# TG 18:1_29:1

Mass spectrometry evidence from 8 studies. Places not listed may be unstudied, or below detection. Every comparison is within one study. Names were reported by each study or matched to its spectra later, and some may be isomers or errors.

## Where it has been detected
- blood plasma (Homo sapiens); 3 studies
- blood serum (Homo sapiens); 1 study
- MCF-7 cells (Homo sapiens); 1 study
- T-47D cells (Homo sapiens); 1 study
- A549 cells (Homo sapiens); 1 study
- bone marrow-derived macrophages (Mus musculus); 1 study
- liver (Mus musculus); 1 study

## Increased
- TLR3 ligand (48 h) vs no ligand, both preloaded with acetylated LDL [bone marrow-derived macrophages from male C57BL/6J mice]: 2.5× (n=4)
- TLR4 ligand (48 h) vs no ligand, both preloaded with acetylated LDL [bone marrow-derived macrophages from male C57BL/6J mice]: 7.1× (n=4)
- TLR7 ligand (48 h) vs no ligand, both preloaded with acetylated LDL [bone marrow-derived macrophages from male C57BL/6J mice]: 4.6× (n=4)
- TLR9 ligand (48 h) vs no ligand, both preloaded with acetylated LDL [bone marrow-derived macrophages from male C57BL/6J mice]: 2.2× (n=4)
- TLR3 ligand (24 h) vs untreated [bone marrow-derived macrophages differentiated in culture from C57BL/6J mice]: 1.5× (n=4)
- TLR9 ligand (24 h) vs untreated [bone marrow-derived macrophages differentiated in culture from C57BL/6J mice]: 1.5× (n=4)
- TLR2 ligand (48 h) vs untreated [bone marrow-derived macrophages differentiated in culture from C57BL/6J mice]: 1.5× (n=4)
- TLR3 ligand (48 h) vs untreated [bone marrow-derived macrophages differentiated in culture from C57BL/6J mice]: 2.2× (n=4); this study has 3 more such comparisons

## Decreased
- giredestrant plus palbociclib (7 days) vs DMSO [human T-47D breast cancer cells]: 1.9× (n=4)